Title: Homo sapiens DNA primase small subunit (PRIM1) (entries 1 to 277 of 554)

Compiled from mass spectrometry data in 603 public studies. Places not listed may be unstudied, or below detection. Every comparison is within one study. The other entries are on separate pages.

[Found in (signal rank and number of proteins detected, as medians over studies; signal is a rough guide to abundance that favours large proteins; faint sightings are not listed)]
colon organoids: rank 330 of 7500 (1 study)
colon goblet cells: rank 500 of 6800 (1 study)
VL-17A cells: rank 710 of 6100 (1 study)
stem cell-derived cerebral organoids: rank 690 of 5600 (1 study)
HEK293 Flp-In cells: rank 1100 of 8400 (1 study)
giant cell tumor of bone cells: rank 960 of 7000 (1 study)
lymphoma cell lines: rank 1100 of 9100 (1 study)
Flp-In 293 cells: rank 1100 of 7700 (1 study)
transplanted colon organoids: rank 850 of 4700 (1 study)
HEK293T cells (Homo sapiens with Severe acute respiratory syndrome coronavirus 2): rank 1000 of 5200 (1 study)
OV81.2 cells: rank 1300 of 7200 (1 study)
NALM-6 cells: rank 1400 of 8100 (1 study)
cervical squamous cell carcinoma cells: rank 1300 of 6300 (1 study)
GSC456 glioblastoma stem cells: rank 1400 of 7000 (1 study)
MEL202 R625G-DEG cells: rank 1500 of 7900 (1 study)
U1 cells (Homo sapiens with Human immunodeficiency virus 1): rank 1300 of 6400 (1 study)
1321N1 cells: rank 1800 of 11000 (1 study)
UM-UC-3 cells: rank 1100 of 4100 (2 studies, 810 to 1400)
NCI-H660 cells: rank 1700 of 9500 (1 study)
A549-hACE2 cells (Homo sapiens with Severe acute respiratory syndrome coronavirus 2): rank 1400 of 6700 (1 study)
osteosarcoma cells: rank 1500 of 7100 (1 study)
LM2 cells: rank 1600 of 7400 (1 study)
OCI-Ly1 cells: rank 1700 of 7900 (1 study)
MAST109 cells: rank 1800 of 8700 (1 study)
A549-hACE2 cells: rank 1600 of 6700 (1 study)
KYSE-270 cells: rank 1800 of 8300 (1 study)
Mast97 cells: rank 1800 of 8700 (1 study)
MOLT-4 cells: rank 1500 of 5600 (2 studies, 1300 to 1600)
293T cells: rank 1700 of 7600 (1 study)
embryonic stem cells: rank 1700 of 7200 (5 studies, 970 to 2500)
293T cells (Homo sapiens with Severe acute respiratory syndrome coronavirus 2): rank 1700 of 7600 (1 study)
HL-60 cells: rank 1500 of 5700 (3 studies, 1300 to 1700)
U937 cells: rank 1500 of 5400 (6 studies, 1000 to 2200)
SNU-C5 cells (Homo sapiens with Escherichia coli): rank 2000 of 9100 (1 study)
SNU-C5 cells: rank 1900 of 8000 (1 study)
QBI-293 cells: rank 1800 of 7000 (1 study)
MDA-MB-231-LM2 cells: rank 1600 of 5600 (1 study)
RC-K8 cells: rank 1900 of 7800 (1 study)
A549-ACE2 cells (Homo sapiens with Severe acute respiratory syndrome coronavirus 2): rank 1700 of 5700 (3 studies, 1500 to 2900)
naive pluripotent stem cells: rank 1400 of 4300 (1 study)
OVCAR-8 cells: rank 1800 of 6300 (2 studies, 800 to 2700)
HAP1 cells: rank 1900 of 7100 (11 studies, middle half 1600 to 2200)
Merkel cell carcinoma xenograft tumor (Homo sapiens with Mus musculus): rank 2300 of 11000 (1 study)
C-28/I2 cells: rank 1400 of 3800 (1 study)
neural progenitor cells: rank 2000 of 7300 (3 studies, 1800 to 2700)
A549-ACE2 cells: rank 1700 of 5700 (3 studies, 1500 to 3000)
SNU-423 cells: rank 1900 of 6600 (1 study)
U2OS cells: rank 1700 of 5200 (18 studies, middle half 1400 to 1900)
cancer cell lines: rank 2000 of 6900 (2 studies, 1700 to 2300)
SW620 cells: rank 1900 of 6500 (5 studies, 1300 to 2100)
iPSC-derived cardiomyocyte differentiation culture: rank 1600 of 4400 (1 study)
iPSC-derived macrophages: rank 2300 of 9100 (1 study)
Ewing sarcoma xenograft tumors (Homo sapiens with Mus musculus): rank 1800 of 5600 (1 study)
ML-2 cells: rank 1900 of 5800 (1 study)
hESC-derived organoids: rank 2100 of 7200 (1 study)
MO3.13 cells: rank 1400 of 3200 (1 study)
mammary epithelial and breast cancer cell lines: rank 1600 of 4300 (1 study)
COR-L24 cells: rank 2300 of 8500 (1 study)
HaCaT cells: rank 2300 of 8400 (3 studies, 2000 to 3100)
T-ALL cells: rank 2100 of 7500 (1 study)
LNCaP AI cells: rank 2000 of 6700 (1 study)
JeKo-1 cells: rank 1900 of 5500 (1 study)
HEK293 cells: rank 2000 of 6400 (41 studies, middle half 1600 to 2500)
K562 cells: rank 2000 of 6200 (20 studies, middle half 1700 to 2700)
induced pluripotent stem cells: rank 2300 of 7700 (14 studies, middle half 1700 to 2600)
MelJuSo cells: rank 2100 of 6700 (1 study)
Huh7 cells (Homo sapiens with MERS coronavirus): rank 2100 of 6900 (1 study)
HFFF-TERT fibroblasts (Homo sapiens with Vaccinia virus): rank 2200 of 6900 (2 studies, 1700 to 2600)
KCNR cells: rank 2400 of 8700 (1 study)
neural stem cells: rank 2400 of 8400 (2 studies, 2100 to 2700)
SCaBER cells: rank 1900 of 5400 (1 study)
HaCaT cells (Homo sapiens with Human alphaherpesvirus 1): rank 2000 of 5800 (1 study)
OE33 cells: rank 1900 of 5500 (1 study)
A375 cells: rank 2100 of 6100 (9 studies, middle half 1800 to 3600)
bone marrow mesenchymal stem cells: rank 2200 of 7100 (1 study)
T24 cells: rank 2100 of 6400 (2 studies, 1800 to 2500)
HEL92.1.7 cells: rank 2100 of 5800 (1 study)
iPS cells: rank 1700 of 3800 (4 studies, 1500 to 1800)
PC-3 and PC-3M cells: rank 1400 of 2600 (1 study)
SW480 cells: rank 2200 of 6700 (8 studies, middle half 1900 to 2400)
Huh7 cells (Homo sapiens with Severe acute respiratory syndrome coronavirus 2): rank 2400 of 7600 (1 study)
Ishikawa cells: rank 2200 of 6800 (1 study)
RS4;11 cells: rank 2100 of 5800 (1 study)
T-REx-293 cells: rank 2300 of 7100 (2 studies, 2000 to 2600)
Huh7 cells: rank 2400 of 7600 (7 studies, 210 to 4100)
SK-MEL-147 cells: rank 2400 of 8000 (1 study)
SH-SY5Y cells: rank 2400 of 7500 (11 studies, middle half 2000 to 3500)
HFFF-TERT fibroblasts: rank 2300 of 6900 (2 studies, 1900 to 2700)
HEK293T cells: rank 2000 of 5500 (40 studies, middle half 1700 to 2500)
HCT116 cells: rank 2100 of 5900 (28 studies, middle half 1900 to 2500)
A431 cells: rank 2500 of 8000 (2 studies, 2400 to 2600)
osteoblasts: rank 2400 of 7100 (1 study)
BT-549 cells: rank 2400 of 7000 (3 studies, 2300 to 2600)
RPE-1 cells: rank 1900 of 4600 (1 study)
MOLM-13 cells: rank 2500 of 7600 (2 studies, 2000 to 3000)
prostate cancer cells: rank 2800 of 9600 (1 study)
A673 cells: rank 2200 of 5900 (2 studies, 1400 to 3100)
MRC-5 cells: rank 1700 of 3500 (1 study)
Jurkat cells: rank 2300 of 6500 (14 studies, middle half 1900 to 3000)
HT-1080 cells: rank 2600 of 8200 (3 studies, 2100 to 2700)
THP-1 cells: rank 2300 of 6100 (9 studies, middle half 1900 to 2900)
DLD-1 cells: rank 2600 of 7800 (4 studies, 1900 to 3100)
AML cells: rank 2400 of 6600 (1 study)
SIG-M5 cells: rank 2200 of 5800 (1 study)
KMS-34 cells: rank 2000 of 4700 (1 study)
TEX cells: rank 2400 of 6800 (1 study)
HPAC cells: rank 2300 of 6100 (1 study)
HEK293A cells: rank 2000 of 4400 (1 study)
Ramos cells: rank 2200 of 5500 (4 studies, 1600 to 2500)
NB4 cells: rank 2300 of 6000 (1 study)
glioblastoma cells: rank 2500 of 7200 (3 studies, 2200 to 6500)
PLB-985 cells: rank 2300 of 5900 (1 study)
A2780 cells: rank 2600 of 7600 (2 studies)
EOL-1 cells: rank 2300 of 5900 (1 study)
SD-1 cells: rank 2300 of 5700 (1 study)
OECM-1 cells: rank 2500 of 6700 (1 study)
OCI-AML2 cells: rank 2200 of 5200 (2 studies, 2100 to 2200)
Flp-In T-REx 293 cells: rank 2800 of 8300 (1 study)
HCT-15 cells: rank 2200 of 5400 (1 study)
A549 cells: rank 2500 of 6700 (20 studies, middle half 2100 to 3000)
OCI-AML5 cells: rank 2400 of 5900 (1 study)
MM6 cells: rank 2400 of 5900 (1 study)
BLM cells: rank 2700 of 7700 (1 study)
trophectoderm-like cells: rank 2900 of 8600 (1 study)
T47D cells: rank 2300 of 5600 (5 studies, 1700 to 2700)
PL-21 cells: rank 2300 of 5700 (1 study)
Caco-2 cells (Homo sapiens with Severe acute respiratory syndrome coronavirus 2): rank 2400 of 5900 (2 studies, 2100 to 2700)
2-cell embryo: rank 2400 of 6100 (1 study)
OVCAR-3 cells: rank 2900 of 8700 (2 studies, 2800 to 3000)
UT-7 cells: rank 2400 of 5900 (1 study)
A549 cells (Homo sapiens with Influenza B virus): rank 2300 of 5300 (1 study)
CCRF-CEM cells: rank 1900 of 3600 (1 study)
blastocyst: rank 2400 of 5800 (1 study)
KG-1 cells: rank 2400 of 6000 (1 study)
DAOY cells: rank 2400 of 5900 (2 studies, 2000 to 2800)
melanoma cells: rank 2700 of 7400 (1 study)
H460 cells: rank 2500 of 6500 (1 study)
Kasumi-1 cells: rank 2100 of 4500 (3 studies, 2000 to 2500)
foreskin fibroblasts: rank 3000 of 9000 (1 study)
CHME3 cells: rank 1900 of 3800 (1 study)
HEL cells: rank 2300 of 5500 (1 study)
A549 cells (Homo sapiens with Human adenovirus C serotype 5): rank 2400 of 5600 (1 study)
GP2d cells: rank 2500 of 6200 (1 study)
SUM159PT cells: rank 2400 of 5600 (5 studies, 2200 to 3500)
pancreatic tumor: rank 2800 of 7600 (1 study)
MV4-11 cells: rank 2500 of 6300 (6 studies, 1400 to 2900)
cultured cancer cells: rank 2900 of 8300 (1 study)
P12-ICHIKAWA cells: rank 1800 of 3300 (1 study)
NCI-H1975 cells: rank 2800 of 7900 (1 study)
Panc-1 cells: rank 2600 of 6600 (5 studies, 2100 to 4300)
RPMI-8226 cells: rank 2500 of 6200 (2 studies, 2100 to 2900)
SK-MEL-28 cells: rank 3300 of 11000 (1 study)
T cells: rank 2100 of 4200 (4 studies, 1300 to 3200)
MNT-1 cells: rank 2500 of 5800 (2 studies, 1600 to 3300)
22Rv1 cells: rank 2400 of 5500 (6 studies, 1300 to 3100)
NT2-D1 cells: rank 2300 of 4800 (1 study)
LPS141 cells: rank 3000 of 8200 (1 study)
MCF-7 cells: rank 2700 of 6500 (18 studies, middle half 2300 to 3400)
SK-MEL-2 cells: rank 2700 of 6600 (1 study)
LS180 cells: rank 3400 of 11000 (1 study)
BT-474 cells: rank 2500 of 5800 (4 studies, 2000 to 2700)
Panc 10.05 cells: rank 2500 of 5500 (1 study)
vertebra bone marrow: rank 2500 of 5400 (1 study)
JJN-3 cells: rank 3100 of 8400 (1 study)
OCI cells: rank 1800 of 2900 (1 study)
H4 neuroglioma cells: rank 2000 of 3500 (1 study)
SK-N-BE(2) cells: rank 2800 of 6600 (2 studies, 2500 to 3000)
Mono-Mac-6 cells: rank 2600 of 6000 (1 study)
THP-1 cells (Homo sapiens with Semliki Forest virus): rank 2400 of 4900 (1 study)
LNCaP cells: rank 2800 of 6600 (3 studies, 2500 to 3500)
RKO cells: rank 2600 of 5900 (7 studies, 1500 to 3100)
iPSC-derived cardiomyocytes: rank 3200 of 8600 (2 studies, 2700 to 3700)
KG-1a cells: rank 2700 of 6000 (1 study)
SKM-1 cells: rank 2700 of 6000 (1 study)
Hep3B2.1-7 cells: rank 2800 of 6600 (1 study)
LX-2 cells: rank 2900 of 7300 (2 studies, 2600 to 3300)
HUVEC-CS cells: rank 2700 of 5900 (1 study)
HMC3 cells: rank 3100 of 8100 (2 studies, 1400 to 4800)
Huh7 cells (Homo sapiens with SARS coronavirus): rank 2800 of 6500 (1 study)
colon cancer cells: rank 2700 of 6100 (1 study)
SK-BR-3 cells: rank 2300 of 4400 (2 studies, 1800 to 2800)
prostate tumor orthograft (Homo sapiens with Mus musculus): rank 1900 of 3000 (1 study)
GAMG cells: rank 2900 of 7000 (2 studies, 2400 to 3400)
LM3 cells: rank 2500 of 5300 (1 study)
glioma stem cells: rank 2900 of 7000 (3 studies, 2400 to 3400)
hematopoietic stem cells: rank 2100 of 3500 (1 study)
WaGa cells (Homo sapiens with Merkel cell polyomavirus): rank 2300 of 4200 (1 study)
PC-3 cells: rank 3000 of 7200 (6 studies, 2200 to 5000)
MOLT-16 cells: rank 2000 of 3400 (1 study)
SEM cells: rank 3200 of 8100 (1 study)
NCI-H929 cells: rank 3300 of 8500 (1 study)
EA.hy926 cells: rank 3200 of 7900 (2 studies, 3100 to 3300)
SeAx cells: rank 2100 of 3500 (1 study)
NCI-H1568 cells: rank 3000 of 7200 (1 study)
NCI-H2030 cells: rank 2900 of 6500 (2 studies, 2700 to 3100)
CD8+ CAR-T cells: rank 2900 of 6400 (1 study)
bladder cancer cell lines: rank 2500 of 4900 (1 study)
H1299 cells: rank 3100 of 7500 (2 studies, 1900 to 4400)
ERα-CALUX cells: rank 2500 of 4700 (1 study)
Huh7 xenograft tumor (Homo sapiens with Mus musculus): rank 2400 of 4400 (1 study)
PEER cells: rank 2100 of 3400 (1 study)
TIG-3 cells: rank 3000 of 6700 (1 study)
HPB-ALL cells: rank 2100 of 3200 (1 study)
Caco-2 cells: rank 2800 of 5700 (4 studies, 2000 to 4300)
SK-N-BE(2)-C cells: rank 2500 of 4700 (1 study)
AC16 cells: rank 2900 of 6500 (2 studies, 2800 to 3100)
CD4+ CAR-T cells: rank 2600 of 5100 (1 study)
embryoid bodies: rank 3100 of 7200 (1 study)
A549 cells (Homo sapiens with Severe acute respiratory syndrome coronavirus 2): rank 2700 of 5500 (2 studies, 2300 to 3200)
KARPAS-45 cells: rank 2100 of 3400 (1 study)
colorectal cancer organoids: rank 2900 of 6300 (2 studies, 2300 to 3500)
U251 cells: rank 3000 of 6600 (2 studies, 3000 to 3100)
H9 embryonic stem cells: rank 2500 of 4600 (1 study)
OV231 cells: rank 3100 of 7200 (1 study)
PeTa cells: rank 2300 of 3700 (1 study)
ALL-SIL cells: rank 2100 of 3300 (1 study)
SK-N-BE(2) cells (Homo sapiens with Human alphaherpesvirus 3): rank 2800 of 5600 (1 study)
pelvis bone marrow: rank 2800 of 5500 (1 study)
LS1034 cells: rank 3300 of 7900 (1 study)
mobilized peripheral blood CD34+ cells: rank 3400 of 8300 (1 study)
MM.1S cells: rank 2900 of 5900 (7 studies, 1700 to 3500)
A1847 cells: rank 2500 of 4400 (1 study)
MFM223 and MDA-MB-231 cells: rank 3100 of 6900 (1 study)
LOUCY cells: rank 2300 of 3600 (1 study)
ME-1 cells: rank 2900 of 5800 (1 study)
MKL-1 cells (Homo sapiens with Merkel cell polyomavirus): rank 2400 of 3900 (1 study)
fibroblasts (Homo sapiens with human cytomegalovirus): rank 3100 of 6600 (1 study)
SW1463 cells: rank 3600 of 8600 (1 study)
OCI-AML3 cells: rank 2500 of 4300 (3 studies, 1500 to 2800)
SKOV3-IP1 cells: rank 3000 of 6300 (1 study)
OPM-2 cells: rank 3500 of 8100 (1 study)
MDA-MB-231 cells: rank 2900 of 5700 (18 studies, middle half 2300 to 3400)
ChiPS4 cells: rank 2400 of 3900 (1 study)
MIA PaCa-2 cells: rank 3000 of 6100 (7 studies, 1900 to 3600)
KM12 cells: rank 3200 of 6700 (1 study)
EBC-1 cells: rank 3300 of 7100 (1 study)
fibroblasts (Homo sapiens with Human betaherpesvirus 5): rank 3200 of 6900 (1 study)
CD4+ T cells: rank 3400 of 7700 (2 studies, 2900 to 3900)
placenta barrier model: rank 3300 of 7200 (1 study)
BE(2)-C cells: rank 2900 of 5400 (2 studies, 2200 to 3600)
LS174T cells: rank 2700 of 4700 (2 studies, 2300 to 3100)
SU.86.86 cells: rank 3500 of 7900 (1 study)
SaOS-2 cells: rank 3300 of 7000 (1 study)
143B cells: rank 2700 of 4500 (1 study)
A549-ACE2 cells (Homo sapiens with Severe acute respiratory syndrome-related coronavirus): rank 3000 of 5700 (1 study)
glioblastoma stem cells: rank 2300 of 3400 (1 study)
SW480 and SW620 cells: rank 2400 of 3700 (1 study)
leukemic stem/progenitor cells: rank 3600 of 7800 (1 study)
DU145 cells: rank 3200 of 6200 (2 studies, 2900 to 3500)
KBM-7 cells: rank 3500 of 7500 (1 study)
MDA-MB-468 cells: rank 3300 of 6700 (3 studies, 1800 to 3500)
Caki-1 cells: rank 2400 of 3400 (1 study)
Burkitt lymphoma tumor: rank 2800 of 4900 (1 study)
HT-29 cells: rank 3600 of 7500 (5 studies, 2400 to 3800)
KM12SM cells: rank 3400 of 6700 (1 study)
vertebra: rank 3100 of 5700 (1 study)
HFFF2 cells (Homo sapiens with Human betaherpesvirus 5): rank 3400 of 6800 (1 study)
U-87 MG cells: rank 3700 of 7900 (2 studies, 3400 to 4000)
WM239A cells: rank 3500 of 7200 (1 study)
NCI-H292 cells: rank 3200 of 6000 (1 study)
Ewing sarcoma cells: rank 3600 of 7300 (1 study)
iPSC-derived cardiac cells: rank 3500 of 6800 (1 study)
neuroblastoma cells: rank 2600 of 3800 (1 study)
HCCLM3 cells: rank 3200 of 5800 (1 study)
HFFF-TERT fibroblasts (Homo sapiens with Human betaherpesvirus 5): rank 3800 of 7800 (1 study)
pancreatic stellate cells: rank 2800 of 4200 (1 study)
BeWo b30 cells: rank 2700 of 4000 (1 study)
SET-2 cells: rank 3300 of 5900 (1 study)
ovarian clear cell carcinoma cells: rank 3300 of 6100 (1 study)
AGS cells: rank 3400 of 6400 (2 studies, 3400 to 3500)
LP-1 cells: rank 3900 of 8100 (1 study)
cultured breast cell line: rank 3600 of 6900 (1 study)
VCaP cells: rank 3400 of 6300 (2 studies, 2800 to 4100)
CD34+ hematopoietic stem/progenitor cells: rank 3600 of 7000 (1 study)
Capan-2 cells: rank 3000 of 4900 (1 study)
Hs 578T cells: rank 3200 of 5500 (1 study)
tumor pericytes: rank 3300 of 5600 (1 study)